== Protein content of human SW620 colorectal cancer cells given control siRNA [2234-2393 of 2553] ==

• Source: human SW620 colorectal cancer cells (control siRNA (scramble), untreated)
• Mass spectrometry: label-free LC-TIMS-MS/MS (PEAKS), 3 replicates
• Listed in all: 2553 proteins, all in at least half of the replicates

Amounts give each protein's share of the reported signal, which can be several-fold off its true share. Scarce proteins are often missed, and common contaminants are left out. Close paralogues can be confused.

2234. SPCS2 – Signal peptidase complex subunit 2 [Q15005]; 12 ppm, detected in 2 of 3
2235. SPATS2L – SPATS2-like protein [Q9NUQ6]; 12 ppm
2236. DIP2B – Disco-interacting protein 2 homolog B [Q9P265]; 11 ppm
2237. PRAF2 – PRA1 family protein 2 [O60831]; 11 ppm, detected in 2 of 3
2238. WDR89 – WD repeat-containing protein 89 [Q96FK6]; 11 ppm
2239. HEXIM1 – Protein HEXIM1 [O94992]; 11 ppm, detected in 2 of 3
2240. WRNIP1 – ATPase WRNIP1 [Q96S55]; 11 ppm, detected in 2 of 3
2241. ARF5 – ADP-ribosylation factor 5 [P84085]; 11 ppm
2242. MEAF6 – Chromatin modification-related protein MEAF6 [Q9HAF1]; 11 ppm
2243. SFXN4 – Sideroflexin-4 [Q6P4A7]; 11 ppm, detected in 2 of 3
2244. WAPL – Wings apart-like protein homolog [Q7Z5K2]; 11 ppm, detected in 2 of 3
2245. EHD1 – EH domain-containing protein 1 [Q9H4M9]; 11 ppm
2246. PHYHIPL – Phytanoyl-CoA hydroxylase-interacting protein-like [Q96FC7]; 11 ppm
2247. DENR – Density-regulated protein [O43583]; 11 ppm, detected in 2 of 3
2248. PRKCA – Protein kinase C alpha type [P17252]; 11 ppm, detected in 2 of 3
2249. XPNPEP3 – Xaa-Pro aminopeptidase 3 [Q9NQH7]; 11 ppm, detected in 2 of 3
2250. SACM1L – Phosphatidylinositol-3-phosphatase SAC1 [Q9NTJ5]; 11 ppm, detected in 2 of 3
2251. GEMIN4 – Gem-associated protein 4 [P57678]; 11 ppm, detected in 2 of 3
2252. TIMM10B – Mitochondrial import inner membrane translocase subunit Tim10 B [Q9Y5J6]; 11 ppm
2253. POLD3 – DNA polymerase delta subunit 3 [Q15054]; 11 ppm
2254. YKT6 – Synaptobrevin homolog YKT6 [O15498]; 11 ppm
2255. RBM12B – RNA-binding protein 12B [Q8IXT5]; 11 ppm
2256. STX7 – Syntaxin-7 [O15400]; 11 ppm, detected in 2 of 3
2257. KIF2A – Kinesin-like protein KIF2A [O00139]; 11 ppm, detected in 2 of 3
2258. ATRX – Transcriptional regulator ATRX [P46100]; 11 ppm, detected in 2 of 3
2259. CRNKL1 – Crooked neck-like protein 1 [Q9BZJ0]; 11 ppm, detected in 2 of 3
2260. VRK2 – Serine/threonine-protein kinase VRK2 [Q86Y07]; 11 ppm
2261. MTPAP – Poly(A) RNA polymerase, mitochondrial [Q9NVV4]; 11 ppm
2262. MAIP1 – m-AAA protease-interacting protein 1, mitochondrial [Q8WWC4]; 11 ppm
2263. EIF1B – Eukaryotic translation initiation factor 1b [O60739]; 11 ppm, detected in 2 of 3
2264. SFXN3 – Sideroflexin-3 [Q9BWM7]; 11 ppm, detected in 2 of 3
2265. CENPB – Major centromere autoantigen B [P07199]; 10 ppm, detected in 2 of 3
2266. AAR2 – Protein AAR2 homolog [Q9Y312]; 10 ppm
2267. DCUN1D5 – DCN1-like protein 5 [Q9BTE7]; 10 ppm, detected in 2 of 3
2268. VPS37B – Vacuolar protein sorting-associated protein 37B [Q9H9H4]; 10 ppm, detected in 2 of 3
2269. S100A16 – Protein S100-A16 [Q96FQ6]; 10 ppm, detected in 2 of 3
2270. PLOD1 – Procollagen-lysine,2-oxoglutarate 5-dioxygenase 1 [Q02809]; 10 ppm
2271. EIF4E – Eukaryotic translation initiation factor 4E [P06730]; 10 ppm, detected in 2 of 3
2272. ACAD8 – Isobutyryl-CoA dehydrogenase, mitochondrial [Q9UKU7]; 10 ppm, detected in 2 of 3
2273. PPIL1 – Peptidyl-prolyl cis-trans isomerase-like 1 [Q9Y3C6]; 10 ppm, detected in 2 of 3
2274. HDGFL2 – Hepatoma-derived growth factor-related protein 2 [Q7Z4V5]; 10 ppm, detected in 2 of 3
2275. GSK3B – Glycogen synthase kinase-3 beta [P49841]; 10 ppm
2276. PRKAR1B – cAMP-dependent protein kinase type I-beta regulatory subunit [P31321]; 10 ppm, detected in 2 of 3
2277. SURF4 – Surfeit locus protein 4 [O15260]; 10 ppm, detected in 2 of 3
2278. VPS4B – Vacuolar protein sorting-associated protein 4B [O75351]; 10 ppm
2279. NRDC – Nardilysin [O43847]; 10 ppm
2280. USP24 – Ubiquitin carboxyl-terminal hydrolase 24 [Q9UPU5]; 10 ppm, detected in 2 of 3
2281. PRORP – Mitochondrial ribonuclease P catalytic subunit [O15091]; 10 ppm, detected in 2 of 3
2282. LANCL1 – Glutathione S-transferase LANCL1 [O43813]; 10 ppm
2283. CSTF1 – Cleavage stimulation factor subunit 1 [Q05048]; 9.9 ppm, detected in 2 of 3
2284. DCAF1 – DDB1- and CUL4-associated factor 1 [Q9Y4B6]; 9.9 ppm
2285. DLG1 – Disks large homolog 1 [Q12959]; 9.9 ppm
2286. SAAL1 – Protein SAAL1 [Q96ER3]; 9.9 ppm
2287. TMEM109 – Voltage-gated monoatomic cation channel TMEM109 [Q9BVC6]; 9.9 ppm, detected in 2 of 3
2288. SEC23IP – SEC23-interacting protein [Q9Y6Y8]; 9.9 ppm, detected in 2 of 3
2289. ASH2L – Set1/Ash2 histone methyltransferase complex subunit ASH2 [Q9UBL3]; 9.8 ppm, detected in 2 of 3
2290. MRPL41 – Large ribosomal subunit protein mL41 [Q8IXM3]; 9.8 ppm
2291. DDX10 – Probable ATP-dependent RNA helicase DDX10 [Q13206]; 9.8 ppm
2292. BCAT2 – Branched-chain-amino-acid aminotransferase, mitochondrial [O15382]; 9.7 ppm
2293. ITPRID2 – Protein ITPRID2 [P28290]; 9.7 ppm
2294. KIFC1 – Kinesin-like protein KIFC1 [Q9BW19]; 9.7 ppm, detected in 2 of 3
2295. GBA1 – Lysosomal acid glucosylceramidase [P04062]; 9.7 ppm, detected in 2 of 3
2296. EPHB2 – Ephrin type-B receptor 2 [P29323]; 9.7 ppm
2297. MRPL43 – Large ribosomal subunit protein mL43 [Q8N983]; 9.6 ppm
2298. CUL2 – Cullin-2 [Q13617]; 9.5 ppm
2299. MPI – Mannose-6-phosphate isomerase [P34949]; 9.5 ppm
2300. LIMS1 – LIM and senescent cell antigen-like-containing domain protein 1 [P48059]; 9.5 ppm, detected in 2 of 3
2301. INPP5D – Phosphatidylinositol 3,4,5-trisphosphate 5-phosphatase 1 [Q92835]; 9.5 ppm
2302. SNTB1 – Beta-1-syntrophin [Q13884]; 9.4 ppm, detected in 2 of 3
2303. EPS8 – Epidermal growth factor receptor kinase substrate 8 [Q12929]; 9.4 ppm, detected in 2 of 3
2304. GCLC – Glutamate--cysteine ligase catalytic subunit [P48506]; 9.4 ppm, detected in 2 of 3
2305. BTAF1 – TATA-binding protein-associated factor 172 [O14981]; 9.4 ppm, detected in 2 of 3
2306. CKS2 – Cyclin-dependent kinases regulatory subunit 2 [P33552]; 9.4 ppm
2307. MRPL16 – Large ribosomal subunit protein uL16m [Q9NX20]; 9.3 ppm, detected in 2 of 3
2308. GTF2B – Transcription initiation factor IIB [Q00403]; 9.3 ppm, detected in 2 of 3
2309. CDK12 – Cyclin-dependent kinase 12 [Q9NYV4]; 9.3 ppm, detected in 2 of 3
2310. HECTD1 – E3 ubiquitin-protein ligase HECTD1 [Q9ULT8]; 9.3 ppm, detected in 2 of 3
2311. SMARCD2 – SWI/SNF-related matrix-associated actin-dependent regulator of chromatin subfamily D member 2 [Q92925]; 9.3 ppm, detected in 2 of 3
2312. DUS3L – tRNA-dihydrouridine(47) synthase [NAD(P)(+)]-like [Q96G46]; 9.3 ppm
2313. TTC1 – Tetratricopeptide repeat protein 1 [Q99614]; 9.3 ppm
2314. PRPF38B – Pre-mRNA-splicing factor 38B [Q5VTL8]; 9.3 ppm, detected in 2 of 3
2315. SCRIB – Protein scribble homolog [Q14160]; 9.3 ppm, detected in 2 of 3
2316. APOBEC3B – DNA dC->dU-editing enzyme APOBEC-3B [Q9UH17]; 9.3 ppm
2317. HS2ST1 – Heparan sulfate 2-O-sulfotransferase 1 [Q7LGA3]; 9.2 ppm
2318. GNL2 – Nucleolar GTP-binding protein 2 [Q13823]; 9.2 ppm
2319. NIPSNAP1 – Protein NipSnap homolog 1 [Q9BPW8]; 9.1 ppm
2320. TIMMDC1 – Complex I assembly factor TIMMDC1, mitochondrial [Q9NPL8]; 9.1 ppm, detected in 2 of 3
2321. PAPSS1 – Bifunctional 3'-phosphoadenosine 5'-phosphosulfate synthase 1 [O43252]; 9.1 ppm, detected in 2 of 3
2322. ANAPC1 – Anaphase-promoting complex subunit 1 [Q9H1A4]; 9.1 ppm, detected in 2 of 3
2323. GTF3C2 – General transcription factor 3C polypeptide 2 [Q8WUA4]; 9.1 ppm
2324. PHAX – Phosphorylated adapter RNA export protein [Q9H814]; 9.1 ppm
2325. RMDN1 – Regulator of microtubule dynamics protein 1 [Q96DB5]; 9.1 ppm, detected in 2 of 3
2326. LDAH – Lipid droplet-associated hydrolase [Q9H6V9]; 9 ppm, detected in 2 of 3
2327. INCENP – Inner centromere protein [Q9NQS7]; 9 ppm
2328. RABEP1 – Rab GTPase-binding effector protein 1 [Q15276]; 9 ppm, detected in 2 of 3
2329. HGH1 – Protein HGH1 homolog [Q9BTY7]; 9 ppm
2330. RUNX1 – Runt-related transcription factor 1 [Q01196]; 9 ppm, detected in 2 of 3
2331. PARG – Poly(ADP-ribose) glycohydrolase [Q86W56]; 9 ppm, detected in 2 of 3
2332. SLC25A12 – Electrogenic aspartate/glutamate antiporter SLC25A12, mitochondrial [O75746]; 8.9 ppm, detected in 2 of 3
2333. PPP6R1 – Serine/threonine-protein phosphatase 6 regulatory subunit 1 [Q9UPN7]; 8.9 ppm, detected in 2 of 3
2334. CDK2 – Cyclin-dependent kinase 2 [P24941]; 8.8 ppm, detected in 2 of 3
2335. UBE2K – Ubiquitin-conjugating enzyme E2 K [P61086]; 8.8 ppm, detected in 2 of 3
2336. NUDT1 – Oxidized purine nucleoside triphosphate hydrolase [P36639]; 8.7 ppm
2337. LSG1 – Large subunit GTPase 1 homolog [Q9H089]; 8.6 ppm, detected in 2 of 3
2338. MYO1E – Unconventional myosin-Ie [Q12965]; 8.6 ppm, detected in 2 of 3
2339. HPF1 – Histone PARylation factor 1 [Q9NWY4]; 8.6 ppm, detected in 2 of 3
2340. FIBP – Acidic fibroblast growth factor intracellular-binding protein [O43427]; 8.6 ppm, detected in 2 of 3
2341. PEX14 – Peroxisomal membrane protein PEX14 [O75381]; 8.6 ppm, detected in 2 of 3
2342. GOLGA2 – Golgin subfamily A member 2 [Q08379]; 8.6 ppm, detected in 2 of 3
2343. PLBD2 – Putative phospholipase B-like 2 [Q8NHP8]; 8.6 ppm, detected in 2 of 3
2344. GID8 – Glucose-induced degradation protein 8 homolog [Q9NWU2]; 8.5 ppm
2345. FAF1 – FAS-associated factor 1 [Q9UNN5]; 8.5 ppm, detected in 2 of 3
2346. STXBP3 – Syntaxin-binding protein 3 [O00186]; 8.5 ppm, detected in 2 of 3
2347. NIF3L1 – NIF3-like protein 1 [Q9GZT8]; 8.5 ppm
2348. LPCAT2 – Lysophosphatidylcholine acyltransferase 2 [Q7L5N7]; 8.4 ppm, detected in 2 of 3
2349. CUSTOS – Protein CUSTOS [Q96C57]; 8.4 ppm, detected in 2 of 3
2350. PDPR – Pyruvate dehydrogenase phosphatase regulatory subunit, mitochondrial [Q8NCN5]; 8.4 ppm, detected in 2 of 3
2351. NMD3 – 60S ribosomal export protein NMD3 [Q96D46]; 8.4 ppm, detected in 2 of 3
2352. PTPN2 – Tyrosine-protein phosphatase non-receptor type 2 [P17706]; 8.4 ppm, detected in 2 of 3
2353. ABCB7 – Iron-sulfur clusters transporter ABCB7, mitochondrial [O75027]; 8.3 ppm, detected in 2 of 3
2354. ARAP1 – Arf-GAP with Rho-GAP domain, ANK repeat and PH domain-containing protein 1 [Q96P48]; 8.3 ppm
2355. STX18 – Syntaxin-18 [Q9P2W9]; 8.3 ppm, detected in 2 of 3
2356. EIF2B5 – Translation initiation factor eIF2B subunit epsilon [Q13144]; 8.3 ppm
2357. FKBP9 – Peptidyl-prolyl cis-trans isomerase FKBP9 [O95302]; 8.3 ppm, detected in 2 of 3
2358. ZC3H8 – Zinc finger CCCH domain-containing protein 8 [Q8N5P1]; 8.2 ppm, detected in 2 of 3
2359. SRP54 – Signal recognition particle subunit SRP54 [P61011]; 8.2 ppm, detected in 2 of 3
2360. ABCF3 – ATP-binding cassette sub-family F member 3 [Q9NUQ8]; 8.2 ppm
2361. UBXN7 – UBX domain-containing protein 7 [O94888]; 8.1 ppm, detected in 2 of 3
2362. MLEC – Malectin [Q14165]; 8.1 ppm, detected in 2 of 3
2363. NAA10 – N-alpha-acetyltransferase 10 [P41227]; 8.1 ppm, detected in 2 of 3
2364. DCTD – Deoxycytidylate deaminase [P32321]; 8 ppm, detected in 2 of 3
2365. RER1 – Protein RER1 [O15258]; 7.9 ppm, detected in 2 of 3
2366. TACC1 – Transforming acidic coiled-coil-containing protein 1 [O75410]; 7.9 ppm, detected in 2 of 3
2367. SLC2A3 – Solute carrier family 2, facilitated glucose transporter member 3 [P11169]; 7.9 ppm, detected in 2 of 3
2368. SLC27A4 – Long-chain fatty acid transport protein 4 [Q6P1M0]; 7.9 ppm, detected in 2 of 3
2369. NSA2 – Ribosome biogenesis protein NSA2 homolog [O95478]; 7.9 ppm, detected in 2 of 3
2370. MPRIP – Myosin phosphatase Rho-interacting protein [Q6WCQ1]; 7.8 ppm, detected in 2 of 3
2371. PHF14 – PHD finger protein 14 [O94880]; 7.8 ppm, detected in 2 of 3
2372. NDUFAF1 – Complex I intermediate-associated protein 30, mitochondrial [Q9Y375]; 7.8 ppm, detected in 2 of 3
2373. PAK1 – Serine/threonine-protein kinase PAK 1 [Q13153]; 7.8 ppm, detected in 2 of 3
2374. MAPRE2 – Microtubule-associated protein RP/EB family member 2 [Q15555]; 7.6 ppm, detected in 2 of 3
2375. ZC3HAV1L – Zinc finger CCCH-type antiviral protein 1-like [Q96H79]; 7.6 ppm, detected in 2 of 3
2376. YTHDC1 – YTH domain-containing protein 1 [Q96MU7]; 7.6 ppm, detected in 2 of 3
2377. HMGCL – Hydroxymethylglutaryl-CoA lyase, mitochondrial [P35914]; 7.6 ppm, detected in 2 of 3
2378. POLRMT – DNA-directed RNA polymerase, mitochondrial [O00411]; 7.5 ppm, detected in 2 of 3
2379. STX4 – Syntaxin-4 [Q12846]; 7.5 ppm
2380. RDH13 – Retinol dehydrogenase 13 [Q8NBN7]; 7.4 ppm, detected in 2 of 3
2381. SLC4A7 – Sodium bicarbonate cotransporter 3 [Q9Y6M7]; 7.4 ppm, detected in 2 of 3
2382. SNX5 – Sorting nexin-5 [Q9Y5X3]; 7.4 ppm
2383. HYDIN – Hydrocephalus-inducing protein homolog [Q4G0P3]; 7.4 ppm, detected in 2 of 3
2384. MYO18A – Unconventional myosin-XVIIIa [Q92614]; 7.3 ppm, detected in 2 of 3
2385. RRP1 – Ribosomal RNA processing protein 1 homolog A [P56182]; 7.3 ppm, detected in 2 of 3
2386. DDX28 – Probable ATP-dependent RNA helicase DDX28 [Q9NUL7]; 7.3 ppm, detected in 2 of 3
2387. GLB1 – Beta-galactosidase [P16278]; 7.2 ppm
2388. KGD4 – Alpha-ketoglutarate dehydrogenase component 4 [P82909]; 7.2 ppm
2389. GBF1 – Golgi-specific brefeldin A-resistance guanine nucleotide exchange factor 1 [Q92538]; 7.2 ppm, detected in 2 of 3
2390. EDC3 – Enhancer of mRNA-decapping protein 3 [Q96F86]; 7.1 ppm, detected in 2 of 3
2391. GPATCH1 – G patch domain-containing protein 1 [Q9BRR8]; 7.1 ppm, detected in 2 of 3
2392. GPHN – Gephyrin [Q9NQX3]; 7.1 ppm
2393. DNAAF10 – Dynein axonemal assembly factor 10 [Q96MX6]; 7.1 ppm